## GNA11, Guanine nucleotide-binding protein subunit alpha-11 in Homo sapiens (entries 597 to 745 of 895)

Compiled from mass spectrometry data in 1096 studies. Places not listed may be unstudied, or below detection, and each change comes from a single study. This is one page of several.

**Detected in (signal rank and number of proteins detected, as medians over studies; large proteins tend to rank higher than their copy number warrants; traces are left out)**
• AML cells  no. 3800 of 6600 (1 study)
• NCI-H929 cells  no. 4300 of 8500 (1 study)
• microglia  no. 4000 of 7200 (1 study)
• NALM-6 cells  no. 4200 of 8100 (1 study)
• iPSC-derived myoblasts  no. 3600 of 5700 (1 study)
• pluripotent stem cells  no. 3600 of 5600 (1 study)
• MCF7 and T47D cells  no. 4200 of 7400 (1 study)
• hESC-derived organoids  no. 4100 of 7200 (1 study)
• THP-1 cells  no. 3900 of 6000 (1 study)
• VL-17A cells  no. 4000 of 6100 (1 study)
• LNCaP cells  no. 4500 of 7700 (2 studies, 3400 to 5600)
• HFFF-TERT fibroblasts (Homo sapiens with human cytomegalovirus)  no. 3900 of 5800 (1 study)
• lymphoma cell lines  no. 5000 of 9100 (1 study)
• HFFF-TERT fibroblasts (Homo sapiens with Human betaherpesvirus 5)  no. 4700 of 7000 (2 studies, 4300 to 5000)
• MD55A3 cells  no. 5000 of 7700 (1 study)
• Ramos cells  no. 4800 of 6800 (1 study)
• OCI-Ly1 cells  no. 5200 of 7900 (1 study)
• LP-1 cells  no. 5500 of 8100 (1 study)
• JJN-3 cells  no. 5700 of 8400 (1 study)
• OPM-2 cells  no. 5600 of 8100 (1 study)

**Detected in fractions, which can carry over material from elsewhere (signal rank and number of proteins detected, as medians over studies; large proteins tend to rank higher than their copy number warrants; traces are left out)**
• DOK cells, migrasomes  no. 24 of 2300 (1 study)
• LAPC-4 cells, extracellular vesicles  no. 89 of 5600 (1 study)
• SK-N-BE(2)-C cells, plasma membrane  no. 86 of 4900 (1 study)
• amniotic fluid, extracellular vesicles  no. 88 of 3400 (3 studies, 32 to 160)
• NBL-S cells, plasma membrane  no. 110 of 4800 (1 study)
• A549 cells, early endosomes (Homo sapiens with Influenza A virus)  no. 170 of 7400 (1 study)
• SK-N-AS cells, plasma membrane  no. 160 of 4400 (1 study)
• A549 cells, late endosomes (Homo sapiens with Influenza A virus)  no. 220 of 7200 (1 study)
• MCF10A cells, extracellular vesicles  no. 120 of 2100 (1 study)
• brain white matter, myelin  no. 210 of 4600 (1 study)
• adipocytes, extracellular vesicles  no. 110 of 920 (1 study)
• ARPE-19 cells, early endosomes  no. 180 of 2600 (1 study)
• NB-EBC1 cells, plasma membrane  no. 250 of 5000 (1 study)
• dermal fibroblasts, extracellular matrix  no. 140 of 1400 (1 study)
• trophectoderm stem cells, extracellular vesicles  no. 180 of 2300 (1 study)
• vascular smooth muscle cells, extracellular vesicles  no. 180 of 2300 (2 studies, 150 to 210)
• urine, extracellular vesicles  no. 150 of 1500 (5 studies, 33 to 230)
• neuroblastoma xenograft, plasma membrane  no. 260 of 4300 (1 study)
• glomerulus, cellular fraction  no. 200 of 2300 (1 study)
• glioma cells, extracellular vesicles  no. 140 of 980 (1 study)
• PANC-1 cells, extracellular vesicles  no. 240 of 2500 (1 study)
• lung adenocarcinoma cell lines, membranes  no. 230 of 2200 (1 study)
• MDA-MB-231 cells, extracellular vesicles  no. 220 of 1900 (5 studies, 100 to 360)
• SH-SY5Y cells, plasma membrane  no. 340 of 4600 (1 study)
• Caco-2 cells, membranes  no. 260 of 2600 (1 study)
• Caco-2 cells, extracellular vesicles  no. 210 of 1700 (1 study)
• bronchial epithelial cells, mucus  no. 330 of 4000 (1 study)
• cerebral cortex, microvessels  no. 420 of 6100 (1 study)
• lung, extracellular vesicles  no. 230 of 1800 (1 study)
• nasal epithelial cells, mucus  no. 350 of 4000 (1 study)
• SW480 cells, extracellular vesicles  no. 250 of 2000 (1 study)
• NLF cells, plasma membrane  no. 370 of 4300 (1 study)
• MRC-5 cells, membranes  no. 320 of 2800 (1 study)
• glioblastoma cells, mitochondria-associated membranes  no. 530 of 7500 (1 study)
• IMR-90 cells, soluble fraction  no. 530 of 7100 (1 study)
• PC-3 cells, extracellular vesicles  no. 180 of 830 (2 studies, 160 to 210)
• IMR-5 cells, plasma membrane  no. 440 of 4500 (1 study)
• HUVEC, extracellular matrix deposit  no. 280 of 1700 (1 study)
• 786-O cells, extracellular vesicles  no. 180 of 690 (1 study)
• ascites, extracellular vesicles  no. 390 of 2900 (1 study)
• HEK293T cells, lysosomes  no. 370 of 2700 (1 study)
• NGP cells, plasma membrane  no. 530 of 5500 (1 study)
• Ewing sarcoma xenograft tumors, plasma membrane (Homo sapiens with Mus musculus)  no. 320 of 1800 (1 study)
• cerebral cortex, sarkosyl-insoluble fraction  no. 320 of 1800 (1 study)
• foreskin fibroblasts, nucleus  no. 500 of 4500 (1 study)
• ARPE-19 cells, late endosomes  no. 370 of 2400 (1 study)
• virions (Human betaherpesvirus 5 with Homo sapiens)  no. 400 of 2800 (1 study)
• K562 cells, mitochondria insoluble fraction  no. 400 of 2700 (1 study)
• HCT116 cells, membranes  no. 470 of 3800 (1 study)
• U2OS cells, mitochondrial membranes  no. 490 of 3600 (1 study)
• myoblasts, membranes  no. 450 of 3000 (1 study)
• COLO 205 cells, extracellular vesicles  no. 380 of 2100 (1 study)
• carotid atherosclerotic plaque, extracellular vesicles  no. 270 of 1100 (1 study)
• engineered vascular tissue, ECM-enriched extract (guanidine)  no. 740 of 7800 (1 study)
• cardiac progenitor cells, extracellular vesicles  no. 270 of 1100 (1 study)
• umbilical vein endothelial cells, mitochondria  no. 460 of 2900 (1 study)
• fetal cortex cerebroids, insoluble extracellular matrix fraction  no. 430 of 2500 (1 study)
• placental mesenchymal stromal cells, extracellular vesicles  no. 250 of 880 (1 study)
• SHEP21N cells, membranes  no. 500 of 3200 (1 study)
• ARPE-19 cells, extracellular vesicles  no. 370 of 1700 (1 study)
• IMR-90 cells, insoluble fraction  no. 790 of 7300 (1 study)
• brain microvascular endothelial cells, extracellular vesicles (Homo sapiens with Escherichia coli)  no. 320 of 1200 (1 study)
• HT-29 cells, extracellular vesicles  no. 460 of 2300 (1 study)
• HCT116 cells, extracellular vesicles  no. 420 of 1800 (1 study)
• virions (Zaire ebolavirus with Homo sapiens)  no. 580 of 3300 (1 study)
• fibroblasts, mitochondria-enriched membranes  no. 560 of 3100 (1 study)
• rhabdomyosarcoma cells, membranes  no. 680 of 4500 (1 study)
• brain microvascular endothelial cells, extracellular vesicles  no. 410 of 1500 (1 study)
• HEK293 cells, mitochondria  no. 750 of 5200 (4 studies, 360 to 960)
• MCF7 cells, membrane and organelle fraction  no. 450 of 1800 (1 study)
• breast adipose tissue, extracellular vesicles  no. 510 of 2300 (1 study)
• engineered vascular tissue, soluble extract  no. 970 of 8100 (1 study)
• HepG2 cells, mitochondria  no. 440 of 1700 (1 study)
• middle frontal gyrus, membranes  no. 460 of 1700 (1 study)
• spinal cord, synaptoneurosomes  no. 840 of 5500 (1 study)
• brain, extracellular vesicles  no. 580 of 2400 (2 studies, 350 to 800)
• Expi293F cells, extracellular vesicles  no. 640 of 2900 (1 study)
• PNT2 cells, membranes  no. 680 of 3000 (1 study)
• PC-3 cells, membranes  no. 860 of 4600 (1 study)
• fibroblasts, organelles (Homo sapiens with Murine respirovirus)  no. 1000 of 6700 (1 study)
• iPSC-derived astrocytes, extracellular vesicles  no. 770 of 3600 (1 study)
• appendix, lysosome-enriched fraction  no. 600 of 2100 (1 study)
• HEK293T cells, extracellular vesicles  no. 600 of 2100 (3 studies, 590 to 610)
• MCF-12F cells, mitochondria  no. 600 of 2100 (1 study)
• H1299 cells, nuclear inclusions  no. 780 of 3300 (1 study)
• fibroblasts, organelles  no. 1100 of 6700 (1 study)
• iPSC-derived astrocytes, extracellular vesicles (Homo sapiens with JC polyomavirus)  no. 830 of 3600 (1 study)
• U2OS cells, mitochondria-enriched membranes  no. 860 of 3900 (1 study)
• MDA-MB-231 cells, membranes  no. 930 of 4300 (1 study)
• HEK293T cells, mitochondria  no. 760 of 2900 (1 study)
• HCT116 cells, nucleus  no. 1000 of 4700 (1 study)
• BEAS-2B cells, cytoplasm  no. 940 of 3800 (1 study)
• metastatic melanoma tissue, extracellular vesicles  no. 1300 of 6000 (1 study)
• ASC52telo cells, extracellular vesicles  no. 1000 of 3700 (1 study)
• liver, microsomes  no. 1100 of 3800 (1 study)
• foreskin fibroblasts, cytoplasm  no. 1400 of 5900 (1 study)
• retinal pigment epithelium, mitochondria-enriched fraction  no. 1200 of 4100 (1 study)
• HEK293T cells, microsomes  no. 1600 of 6400 (1 study)
• iPSC-derived cardiac fibroblast matrix, decellularized extracellular matrix  no. 1600 of 5700 (1 study)
• fibroblasts, nucleus (Homo sapiens with Murine respirovirus)  no. 1900 of 6600 (1 study)
• fibroblasts, nucleus  no. 1900 of 6600 (1 study)

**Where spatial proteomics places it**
• plasma membrane  U2OS cells, Flp-In 293 cells, MRC-5 cells, fibroblasts, HFFF2 cells, NCI-H322 cells, U251 cells, liver, HEK293 cells, SGBS adipocytes, SGBS preadipocytes, iNeurons, CFBE41o- cells, A549 cells

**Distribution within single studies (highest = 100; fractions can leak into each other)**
• thyroid cancer cells 100, central nervous system cancer cell lines 61, biliary tract cancer cell lines 55, urinary tract cancer cells 52, down to haematopoietic and lymphoid cancer cell lines 15
• hCMEC/D3 cells plasma membrane 100, HBMEC/ciB cells plasma membrane 99, HBMEC/ciB cells crude membranes 51, hCMEC/D3 cells crude membranes 48
• BT-549 cells 100, SK-BR-3 cells 81, HCC1954 cells 77, HCC1187 cells 71, down to LCC2 cells 37
• HCC1419 cells 100, MDA-MB-157 cells 75, HCC38 cells 60, HCC1143 cells 60, down to T47D cells 26
• MDA-MB-231 cells 100, BT-549 cells 90, MDA-MB-453 cells 74, HCC2157 cells 69, down to SUM185PE cells 48
• foreskin fibroblasts 100, induced pluripotent stem cells 39, embryoid bodies 36
• RKO cells 100, HT-29 cells 72, induced pluripotent stem cells 56
• foreskin fibroblasts 100, embryoid bodies 49, embryonic stem cells 48
• RPMI-7951 cells 100, SH-4 cells 77, G-361 cells 52, A375 cells 51, down to SK-MEL-1 cells 26
• MHH-CALL-4 cells 100, HAL-01 cells 89, ALL-PO cells 85, REH cells 84, down to MOLT-17 cells 17
• TT cells 100, COR-L24 cells 73, SU.86.86 cells 41, KYSE-270 cells 13
• foreskin fibroblasts 100, 2102Ep cells 23
• Caco-2 cells membranes 100, PNT2 cells membranes 43, SK-BR-3 cells membranes 34
• HUVEC 100, iPSC-derived endothelial cells 78, induced pluripotent stem cells 19
• fractions of trophectoderm stem cells: extracellular vesicles 100, whole 7, nanovesicles 5
• RPE1 cells 100, HCT116 cells 69, U2OS cells 46, HEK293T cells 38
• SNU-387 cells 100, Huh7 cells 50, PH5CH hepatocytes 47, HLE cells 46, down to HuH-6 cells 15
• NCI-H1975 cells 100, LPS141 cells 63, SK-MEL-147 cells 52, SK-MEL-2 cells 39, down to K562 cells 15
• Panc 10.05 cells 100, AsPC-1 cells 60, HPAC cells 41, PANC-1 cells 29, down to MIA PaCa-2 cells 27
• GAMG cells 100, HEK293 cells 87, HepG2 cells 58, A549 cells 54, down to LNCaP cells 3
• SNU-387 cells 100, PH5CM-LTb1 cells 66, PH5CH-LTm cells 54, Huh7 cells 51, down to Huh-6 cells 16
• NCI-H1975 cells culture medium 100, NCI-H1437 cells culture medium 45, NCI-H23 cells culture medium 42
• GIN31 cells 100, astrocytes 30, GIN28 cells 18, GIN8 cells 17
• GIN31 cells membranes 100, GIN28 cells membranes 49, astrocytes membranes 48, GIN8 cells membranes 36
• SK-OV-3 cells 100, CaOV3 cells 54, KURAMOCHI cells 51, ES-2 cells 47, down to OVSAHO cells 26
• MCF-12F cells mitochondria 100, MDA-MB-231 cells mitochondria 4, T47D cells mitochondria 4
• terminal ileum 100, proximal colon 35, distal colon 31